Title: Chlorocebus sabaeus DDX20 DEAD-box helicase 20 [A0A0D9S6F5]

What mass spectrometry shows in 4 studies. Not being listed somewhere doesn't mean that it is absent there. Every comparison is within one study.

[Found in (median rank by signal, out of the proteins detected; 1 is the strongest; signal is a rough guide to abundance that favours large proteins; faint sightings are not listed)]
* COS-7 cells — no. 2500 of 7900 (1 study)
* Vero E6 cells (Chlorocebus sabaeus with Severe acute respiratory syndrome coronavirus 2) — no. 2100 of 4400 (3 studies, 1700 to 3900)
* Vero E6 cells — no. 2500 of 5100 (2 studies, 920 to 4200)